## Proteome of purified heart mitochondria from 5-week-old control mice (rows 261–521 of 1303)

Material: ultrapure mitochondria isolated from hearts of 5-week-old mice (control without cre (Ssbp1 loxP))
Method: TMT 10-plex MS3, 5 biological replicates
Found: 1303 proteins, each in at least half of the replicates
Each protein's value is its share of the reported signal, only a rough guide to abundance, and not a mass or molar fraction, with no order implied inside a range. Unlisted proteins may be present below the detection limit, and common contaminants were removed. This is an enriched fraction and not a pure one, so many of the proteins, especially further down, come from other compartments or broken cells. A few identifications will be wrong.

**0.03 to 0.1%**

| Symbol | Name | Annotated in |
| --- | --- | --- |
| Fahd1 | Oxaloacetate tautomerase FAHD1, mitochondrial | mitochondrion and cytoplasm |
| Mtco2 | Cytochrome c oxidase subunit 2 | mitochondrion |
| Ndufb6 | NADH dehydrogenase [ubiquinone] 1 beta subcomplex subunit 6 | mitochondrion |
| Nme2 | Nucleoside diphosphate kinase B | cytoplasm and cell projection |
| Park7 | Parkinson disease protein 7 homolog | cell membrane and cytoplasm |

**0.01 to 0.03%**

| Gene | Protein name | Annotated in |
| --- | --- | --- |
| Abcb8 | Mitochondrial potassium channel ATP-binding subunit | mitochondrion |
| Acad12 | Acyl-Coenzyme A dehydrogenase family, member 12 |  |
| Acad8 | Isobutyryl-CoA dehydrogenase, mitochondrial | mitochondrion |
| Acad9 | Complex I assembly factor ACAD9, mitochondrial | mitochondrion |
| Acadsb | Short/branched chain specific acyl-CoA dehydrogenase, mitochondrial | mitochondrion |
| Acot7 | Cytosolic acyl coenzyme A thioester hydrolase | cytoplasm and cytosol |
| Acot9/Acot10 | Acyl-coenzyme A thioesterase 9, mitochondrial | mitochondrion |
| Acp6 | Lysophosphatidic acid phosphatase type 6 | mitochondrion |
| Acsf3 | Malonate--CoA ligase ACSF3, mitochondrial | mitochondrion |
| Actn2 | Alpha-actinin-2 | cytoplasm and myofibril |
| Ahnak | AHNAK nucleoprotein |  |
| Ak4 | Adenylate kinase 4, mitochondrial | mitochondrion |
| Alas1 | 5-aminolevulinate synthase, non-specific, mitochondrial | mitochondrion |
| Alb | Albumin | secreted |
| Aldh1l2 | Mitochondrial 10-formyltetrahydrofolate dehydrogenase | mitochondrion |
| Apoh | Beta-2-glycoprotein 1 | secreted |
| Armc1 | Armadillo repeat-containing protein 1 | cytoplasm and mitochondrion |
| Atad1 | Outer mitochondrial transmembrane helix translocase | mitochondrion and peroxisome |
| Aurkaip1 | Small ribosomal subunit protein mS38 | mitochondrion and nucleus |
| Bcat2 | Branched-chain-amino-acid aminotransferase, mitochondrial | mitochondrion |
| Bola1 | BolA-like protein 1 | mitochondrion |
| C1qbp | Complement component 1 Q subcomponent-binding protein, mitochondrial | mitochondrion and nucleus |
| Cars2 | Probable cysteine--tRNA ligase, mitochondrial | mitochondrion |
| Cbr4 | 3-oxoacyl-[acyl-carrier-protein] reductase | mitochondrion |
| Ccdc51 | Mitochondrial potassium channel | mitochondrion |
| Ccdc90b | Coiled-coil domain-containing protein 90B, mitochondrial | mitochondrion |
| Chchd1 | Small ribosomal subunit protein mS37 | mitochondrion and nucleus |
| Ckm | Creatine kinase M-type | cytoplasm |
| Clpb | Mitochondrial disaggregase | mitochondrion |
| Clpx | ATP-dependent clpX-like chaperone, mitochondrial | mitochondrion |
| Coa3 | Cytochrome c oxidase assembly factor 3 homolog, mitochondrial | mitochondrion |
| Coq10a | Coenzyme Q-binding protein COQ10 homolog B, mitochondrial |  |
| Coq3 | Ubiquinone biosynthesis O-methyltransferase, mitochondrial | mitochondrion |
| Coq5 | 2-methoxy-6-polyprenyl-1,4-benzoquinol methylase, mitochondrial | mitochondrion |
| Cox17 | Cytochrome c oxidase copper chaperone | mitochondrion and cytoplasm |
| Cox20 | Cytochrome c oxidase assembly protein COX20, mitochondrial | mitochondrion |
| Cox6a2 | Cytochrome c oxidase subunit 6A2, mitochondrial | mitochondrion |
| Cox7a1 | Cytochrome c oxidase subunit 7A1, mitochondrial | mitochondrion |
| Csrp3 | Cysteine and glycine-rich protein 3 | nucleus and cytoplasm |
| Cyb5a | Cytochrome b5 | endoplasmic reticulum and microsome membrane |
| Cyb5b | Cytochrome b5 type B | mitochondrion |
| Dglucy | D-glutamate cyclase, mitochondrial | mitochondrion |
| Dnaja3 | DnaJ homolog subfamily A member 3, mitochondrial | mitochondrion and cytoplasm |
| Dnajc19 | Mitochondrial import inner membrane translocase subunit TIM14 | mitochondrion |
| Dnajc28 | DnaJ homolog subfamily C member 28 |  |
| Dpysl2 | Dihydropyrimidinase-related protein 2 | cytoplasm and cytosol |
| Echdc3 | Enoyl-CoA hydratase domain-containing protein 3, mitochondrial | mitochondrion |
| Eef1a2 | Elongation factor 1-alpha 2 | endoplasmic reticulum |
| Ephx2 | Bifunctional epoxide hydrolase 2 | cytoplasm and peroxisome |
| Etfrf1 | Electron transfer flavoprotein regulatory factor 1 | mitochondrion |
| Ethe1 | Persulfide dioxygenase ETHE1, mitochondrial | cytoplasm and nucleus |
| Fabp4 | Fatty acid-binding protein, adipocyte | cytoplasm and nucleus |
| Fam136a | Protein FAM136A |  |
| Fam162a | Protein FAM162A | mitochondrion |
| Fam185a | Protein FAM185A |  |
| Fam210a | Protein FAM210A | membrane and mitochondrion |
| Fdx1 | Adrenodoxin, mitochondrial | mitochondrion |
| Fga | Fibrinogen alpha chain | secreted |
| Flna | Filamin-A | cytoplasm and cell cortex |
| Fundc2 | FUN14 domain-containing protein 2 | mitochondrion and nucleus |
| Gatb | Glutamyl-tRNA(Gln) amidotransferase subunit B, mitochondrial | mitochondrion |
| Gcsh | Glycine cleavage system H protein, mitochondrial | mitochondrion |
| Gfm2 | Ribosome-releasing factor 2, mitochondrial | mitochondrion |
| Glrx2 | Glutaredoxin-2, mitochondrial | mitochondrion and nucleus |
| Glrx5 | Glutaredoxin-related protein 5, mitochondrial | mitochondrion |
| Gpd2 | Glycerol-3-phosphate dehydrogenase, mitochondrial | mitochondrion |
| Gpt2 | Alanine aminotransferase 2 |  |
| Gpx1 | Glutathione peroxidase 1 | cytoplasm and mitochondrion |
| Grhpr | Glyoxylate reductase/hydroxypyruvate reductase |  |
| Grsf1 | G-rich sequence factor 1 | mitochondrion |
| Gstk1 | Glutathione S-transferase kappa 1 | mitochondrion |
| Hba | Hemoglobin subunit alpha |  |
| Hbb-bs | Beta-globin |  |
| Hdhd3 | Haloacid dehalogenase-like hydrolase domain-containing protein 3 |  |
| Hist1h2ap/Hist1h2ao/Hist1h2an/… | Histone H2A type 1-P | nucleus and chromosome |
| Hk2 | Hexokinase-2 | mitochondrion and cytoplasm |
| Hmgcl | Hydroxymethylglutaryl-CoA lyase, mitochondrial | mitochondrion and peroxisome |
| Hscb | Iron-sulfur cluster co-chaperone protein HscB | cytoplasm and mitochondrion |
| Hspb1 | Heat shock protein beta-1 | cytoplasm and nucleus |
| Iba57 | Iron-sulfur cluster assembly factor IBA57, mitochondrial | mitochondrion |
| Isca1 | Iron-sulfur cluster assembly 1 homolog, mitochondrial | mitochondrion |
| Iscu | Iron-sulfur cluster assembly enzyme ISCU | mitochondrion |
| Isoc2a | Isochorismatase domain-containing protein 2A | cytoplasm and nucleus |
| Jph2 | Junctophilin-2 | cell membrane and sarcoplasmic reticulum membrane |
| Kyat3 | Kynurenine--oxoglutarate transaminase 3 |  |
| Lactb | Serine beta-lactamase-like protein LACTB, mitochondrial | mitochondrion |
| Lars2 | Probable leucine--tRNA ligase, mitochondrial | mitochondrion |
| Ldb3 | LIM domain-binding protein 3 | cytoplasm and perinuclear region |
| Lias | Lipoyl synthase, mitochondrial | mitochondrion |
| Lmna | Prelamin-A/C | nucleus and nucleoplasm |
| Lypla1 | Acyl-protein thioesterase 1 | cytoplasm and cell membrane |
| Macrod1 | ADP-ribose glycohydrolase MACROD1 | nucleus |
| Maob | Amine oxidase [flavin-containing] B | mitochondrion |
| Mavs | Mitochondrial antiviral-signaling protein | mitochondrion and peroxisome |
| Mb | Myoglobin | cytoplasm and sarcoplasm |
| Mcee | Methylmalonyl-CoA epimerase, mitochondrial | mitochondrion |
| Mcur1 | Mitochondrial calcium uniporter regulator 1 | mitochondrion |
| Me3 | NADP-dependent malic enzyme, mitochondrial | mitochondrion |
| Mfn1 | Mitofusin-1 | mitochondrion |
| Mmaa | Methylmalonic aciduria type A homolog, mitochondrial | mitochondrion and cytoplasm |
| Mpc2 | Mitochondrial pyruvate carrier 2 | mitochondrion |
| Mrpl14 | Large ribosomal subunit protein uL14m | mitochondrion |
| Mrpl15 | Large ribosomal subunit protein uL15m | mitochondrion |
| Mrpl17 | Large ribosomal subunit protein bL17m | mitochondrion |
| Mrpl2 | Large ribosomal subunit protein uL2m | mitochondrion |
| Mrpl22 | Large ribosomal subunit protein uL22m | mitochondrion |
| Mrpl23 | Large ribosomal subunit protein uL23m | mitochondrion |
| Mrpl27 | Large ribosomal subunit protein bL27m | mitochondrion |
| Mrpl33 | Large ribosomal subunit protein bL33m | mitochondrion |
| Mrpl4 | Large ribosomal subunit protein uL4m | mitochondrion |
| Mrpl40 | Large ribosomal subunit protein mL40 | mitochondrion |
| Mrpl42 | Large ribosomal subunit protein mL42 | mitochondrion |
| Mrpl44 | Large ribosomal subunit protein mL44 | mitochondrion |
| Mrpl45 | Large ribosomal subunit protein mL45 | mitochondrion |
| Mrpl46 | Large ribosomal subunit protein mL46 | mitochondrion |
| Mrpl47 | Large ribosomal subunit protein uL29m | mitochondrion |
| Mrpl48 | Large ribosomal subunit protein mL48 | mitochondrion |
| Mrpl49 | Large ribosomal subunit protein mL49 | mitochondrion |
| Mrpl50 | Large ribosomal subunit protein mL50 | mitochondrion |
| Mrpl54 | Large ribosomal subunit protein mL54 | mitochondrion |
| Mrpl57 | Large ribosomal subunit protein mL63 | mitochondrion |
| Mrpl58 | Large ribosomal subunit protein mL62 | mitochondrion |
| Mrps15 | Small ribosomal subunit protein uS15m | mitochondrion |
| Mrps16 | Small ribosomal subunit protein bS16m | mitochondrion |
| Mrps17 | Small ribosomal subunit protein uS17m | mitochondrion |
| Mrps26 | Small ribosomal subunit protein mS26 | mitochondrion |
| Mrps30 | Large ribosomal subunit protein mL65 | mitochondrion |
| Mrps5 | Small ribosomal subunit protein uS5m | mitochondrion |
| Mrps6 | Small ribosomal subunit protein bS6m | mitochondrion |
| Mrps7 | Small ribosomal subunit protein uS7m | mitochondrion |
| Mtatp8 | ATP synthase F(0) complex subunit 8 | mitochondrion |
| Mterf2 | Transcription termination factor 2, mitochondrial | mitochondrion |
| Mtfr1l | Mitochondrial fission regulator 1-like | mitochondrion |
| Mtif2 | Translation initiation factor IF-2, mitochondrial | mitochondrion |
| Myh9 | Myosin-9 | cytoplasm and cytoskeleton |
| Myom1 | Myomesin-1 | cytoplasm and myofibril |
| Myom2 | Myomesin 2 |  |
| Nadk2 | NAD kinase 2, mitochondrial | mitochondrion |
| Ndufa11 | NADH dehydrogenase [ubiquinone] 1 alpha subcomplex subunit 11 | mitochondrion |
| Ndufa8 | NADH dehydrogenase [ubiquinone] 1 alpha subcomplex subunit 8 | mitochondrion |
| Ndufaf1 | Complex I intermediate-associated protein 30, mitochondrial | mitochondrion |
| Ndufaf2 | NADH dehydrogenase [ubiquinone] 1 alpha subcomplex assembly factor 2 | mitochondrion |
| Nebl | Nebulette |  |
| Nfs1 | Cysteine desulfurase | mitochondrion |
| Nit2 | Omega-amidase NIT2 | cytoplasm |
| Nmnat3 | Nicotinamide/nicotinic acid mononucleotide adenylyltransferase 3 | mitochondrion |
| Nubpl | Iron-sulfur cluster transfer protein NUBPL | mitochondrion |
| Nudt9 | ADP-ribose pyrophosphatase, mitochondrial | mitochondrion |
| Ogdhl | 2-oxoglutarate dehydrogenase-like, mitochondrial |  |
| Pam16 | Mitochondrial import inner membrane translocase subunit TIM16 | mitochondrion |
| Pc | Pyruvate carboxylase, mitochondrial | mitochondrion |
| Pcbd2 | Pterin-4-alpha-carbinolamine dehydratase 2 |  |
| Pcmt1 | Protein-L-isoaspartate(D-aspartate) O-methyltransferase | cytoplasm and cytosol |
| Pdp1 | [Pyruvate dehydrogenase [acetyl-transferring]]-phosphatase 1, mitochondrial | mitochondrion |
| Pdpr | Pyruvate dehydrogenase phosphatase regulatory subunit, mitochondrial | mitochondrion |
| Pgam2 | Phosphoglycerate mutase 2 |  |
| Pgam5 | Serine/threonine-protein phosphatase PGAM5, mitochondrial | mitochondrion |
| Pmpca | Mitochondrial-processing peptidase subunit alpha | mitochondrion |
| Pnpla8 | Calcium-independent phospholipase A2-gamma | endoplasmic reticulum and mitochondrion |
| Poldip2 | Polymerase delta-interacting protein 2 | mitochondrion and nucleus |
| Prdx1 | Peroxiredoxin-1 | cytoplasm |
| Ptcd3 | Small ribosomal subunit protein mS39 | mitochondrion |
| Ptges2 | Prostaglandin E synthase 2 | Golgi and nucleus |
| Rdh13 | Retinol dehydrogenase 13 | mitochondrion |
| Rmdn1 | Regulator of microtubule dynamics protein 1 | cytoplasm and cytoskeleton |
| Rpl11 | Large ribosomal subunit protein uL5 | nucleus and nucleolus |
| Rpl23a | Large ribosomal subunit protein uL23 | cytoplasm and nucleus |
| Rpl24 | Large ribosomal subunit protein eL24 | cytoplasm |
| Rpl27a | Large ribosomal subunit protein uL15 | cytoplasm |
| Rpl4 | Large ribosomal subunit protein uL4 | cytoplasm |
| Rpl7 | Large ribosomal subunit protein uL30 | cytoplasm |
| Rpl7a | Large ribosomal subunit protein eL8 | cytoplasm |
| Rpl8 | Large ribosomal subunit protein uL2 | cytoplasm |
| Rpl9 | Large ribosomal subunit protein uL6 | cytoplasm |
| Rrbp1 | Ribosome-binding protein 1 | endoplasmic reticulum |
| Rtn4ip1 | NAD(P)H oxidoreductase RTN4IP1, mitochondrial | mitochondrion |
| Samm50 | Sorting and assembly machinery component 50 homolog | mitochondrion and cytoplasm |
| Scp2 | Sterol carrier protein 2 | cytoplasm and peroxisome |
| Sdhaf1 | Succinate dehydrogenase assembly factor 1, mitochondrial | mitochondrion |
| Sdhaf2 | Succinate dehydrogenase assembly factor 2, mitochondrial | mitochondrion |
| Sdhaf4 | Succinate dehydrogenase assembly factor 4, mitochondrial | mitochondrion |
| Sdr39u1 | Epimerase family protein SDR39U1 |  |
| Serhl | Serine hydrolase-like protein | cytoplasm and perinuclear region |
| Shmt2 | Serine hydroxymethyltransferase, mitochondrial | mitochondrion and cytoplasm |
| Slc25a11 | Mitochondrial 2-oxoglutarate/malate carrier protein | mitochondrion |
| Slc30a9 | Proton-coupled zinc antiporter SLC30A9, mitochondrial | mitochondrion and nucleus |
| Slirp | SRA stem-loop-interacting RNA-binding protein, mitochondrial | mitochondrion and nucleus |
| Slmap | Sarcolemmal membrane-associated protein | cell membrane and sarcolemma |
| Sod2 | Superoxide dismutase [Mn], mitochondrial | mitochondrion |
| Spg7 | Mitochondrial inner membrane m-AAA protease component paraplegin | mitochondrion |
| Sqor | Sulfide:quinone oxidoreductase, mitochondrial | mitochondrion |
| Stoml2 | Stomatin-like protein 2, mitochondrial | cell membrane and mitochondrion |
| Supv3l1 | ATP-dependent RNA helicase SUPV3L1, mitochondrial | nucleus and mitochondrion |
| Surf1 | Surfeit locus protein 1 | mitochondrion |
| Synj2bp | Synaptojanin-2-binding protein | mitochondrion and cytoplasm |
| Them4 | Acyl-coenzyme A thioesterase THEM4 | cell membrane and cell projection |
| Timm10 | Mitochondrial import inner membrane translocase subunit Tim10 | mitochondrion |
| Timm13 | Mitochondrial import inner membrane translocase subunit Tim13 | mitochondrion |
| Timm29 | Mitochondrial import inner membrane translocase subunit Tim29 | mitochondrion |
| Timm50 | Mitochondrial import inner membrane translocase subunit TIM50 | mitochondrion |
| Timm8a1 | Mitochondrial import inner membrane translocase subunit Tim8 A | mitochondrion |
| Timm8b | Mitochondrial import inner membrane translocase subunit Tim8 B | mitochondrion |
| Timm9 | Mitochondrial import inner membrane translocase subunit Tim9 | mitochondrion |
| Tln1 | Talin-1 | cell projection and ruffle membrane |
| Tomm70 | Mitochondrial import receptor subunit TOM70 | mitochondrion |
| Trak1 | Trafficking kinesin-binding protein 1 | cytoplasm and nucleus |
| Trnt1 | CCA tRNA nucleotidyltransferase 1, mitochondrial | mitochondrion and cytoplasm |
| Tsfm | Elongation factor Ts, mitochondrial | mitochondrion |
| Tst | Thiosulfate sulfurtransferase | mitochondrion |
| Tstd3 | Thiosulfate sulfurtransferase/rhodanese-like domain-containing protein 3 |  |
| Txnrd2 | Thioredoxin reductase 2, mitochondrial | mitochondrion |
| Uqcr11 | Cytochrome b-c1 complex subunit 10 | mitochondrion |
| Vdac3 | Non-selective voltage-gated ion channel VDAC3 | mitochondrion and membrane |
| Yars2 | Tyrosine--tRNA ligase, mitochondrial | mitochondrion |
| Yme1l1 | ATP-dependent zinc metalloprotease YME1L1 | mitochondrion |

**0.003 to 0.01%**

| Symbol | Protein | Annotated in |
| --- | --- | --- |
| Aars2 | Alanine--tRNA ligase, mitochondrial | mitochondrion |
| Abhd10 | Palmitoyl-protein thioesterase ABHD10, mitochondrial | mitochondrion |
| Acaa1a/Acaa1b | 3-ketoacyl-CoA thiolase A, peroxisomal | peroxisome |
| Agk | Acylglycerol kinase, mitochondrial | mitochondrion |
| Amacr | Alpha-methylacyl-CoA racemase | peroxisome and mitochondrion |
| Cavin1 | Caveolae-associated protein 1 | membrane and caveola |
| Cebpzos | Protein CEBPZOS | mitochondrion |
| Cyb5r1 | NADH-cytochrome b5 reductase 1 | membrane |
| Cyb5r3 | NADH-cytochrome b5 reductase 3 | endoplasmic reticulum and mitochondrion |
| Dap3 | Small ribosomal subunit protein mS29 | mitochondrion |
| Dcakd | Dephospho-CoA kinase domain-containing protein |  |
| Dnajc11 | DnaJ homolog subfamily C member 11 | mitochondrion |
| Ears2 | Nondiscriminating glutamyl-tRNA synthetase EARS2, mitochondrial | mitochondrion |
| H1-5 | Histone H1.5 | nucleus and chromosome |
| Hsp90b1 | Endoplasmin | endoplasmic reticulum and sarcoplasmic reticulum lumen |
| Mlycd | Malonyl-CoA decarboxylase, mitochondrial | cytoplasm and mitochondrion |
| Mrpl21 | Large ribosomal subunit protein bL21m | mitochondrion |
| Mrpl38 | Large ribosomal subunit protein mL38 | mitochondrion |
| Mrps28 | Small ribosomal subunit protein bS1m | mitochondrion |
| Mrps35 | Small ribosomal subunit protein mS35 | mitochondrion |
| Mtfp1 | Mitochondrial fission process protein 1 | mitochondrion |
| Mtif3 | Translation initiation factor IF-3, mitochondrial | mitochondrion |
| Mtres1 | Mitochondrial transcription rescue factor 1 | mitochondrion |
| Myh3 | Myosin-3 | cytoplasm and myofibril |
| Ndufab1 | Acyl carrier protein, mitochondrial | mitochondrion |
| Ndufaf7 | Protein arginine methyltransferase NDUFAF7, mitochondrial | mitochondrion |
| Ndufc2 | NADH dehydrogenase [ubiquinone] 1 subunit C2 | mitochondrion |
| Opa3 | Optic atrophy 3 protein homolog | mitochondrion |
| Oxsm | 3-oxoacyl-[acyl-carrier-protein] synthase, mitochondrial | mitochondrion |
| Pdlim5 | PDZ and LIM domain protein 5 | postsynaptic density and presynapse |
| Plec | Plectin | cytoplasm and cytoskeleton |
| Rexo2 | Oligoribonuclease, mitochondrial | mitochondrion and cytoplasm |
| Rpl26 | Large ribosomal subunit protein uL24 | cytoplasm |
| Rpl30 | Large ribosomal subunit protein eL30 | cytoplasm |
| Rpl31 | Large ribosomal subunit protein eL31 | cytoplasm |
| Rps13 | Small ribosomal subunit protein uS15 | cytoplasm and nucleus |
| Sars2 | Serine--tRNA ligase, mitochondrial | mitochondrion |
| Sccpdh | Saccharopine dehydrogenase-like oxidoreductase |  |
| Tars2 | Threonine--tRNA ligase, mitochondrial | mitochondrion |
| Vcp | Transitional endoplasmic reticulum ATPase | cytoplasm and cytosol |
| Wars2 | Tryptophan--tRNA ligase, mitochondrial | mitochondrion |